**RBBP5 (RB binding protein 5, histone lysine methyltransferase complex subunit), Chlorocebus sabaeus**

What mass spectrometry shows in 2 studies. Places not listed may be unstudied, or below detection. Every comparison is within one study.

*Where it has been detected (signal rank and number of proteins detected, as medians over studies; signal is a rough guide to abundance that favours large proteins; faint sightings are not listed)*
• Vero E6 cells (Chlorocebus sabaeus with Severe acute respiratory syndrome coronavirus 2)  no. 3200 of 6100 (1 study)
• COS-7 cells  no. 3900 of 7900 (1 study)
• Vero E6 cells  no. 3400 of 6100 (1 study)